Title: LIP (Malate synthase, glyoxysomal), Zea mays

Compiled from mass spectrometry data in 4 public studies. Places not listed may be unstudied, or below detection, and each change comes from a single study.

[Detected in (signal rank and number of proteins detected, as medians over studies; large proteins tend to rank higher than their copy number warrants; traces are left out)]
- root; #560 of 1600 (2 studies, 560 to 570)
- callus; #700 of 1400 (1 study)

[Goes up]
- callus induced from immature embryo (one month) vs immature embryo [callus induced in culture from immature zygotic embryos of maize Tuxpeño VS-535 vs immature zygotic embryos of maize Tuxpeño VS-535]: quantified only in Callus from immature (n=3)
- callus induced from mature embryo (one month) vs mature embryo [callus induced in culture from mature zygotic embryos of maize Tuxpeño VS-535 vs mature zygotic embryos of maize Tuxpeño VS-535]: quantified only in Callus from mature (n=3)
- drought (10 days) vs well-watered, in inbred B73 [RuBisCO-depleted leaf extracts of maize inbred B73]: 4.7× (n=3)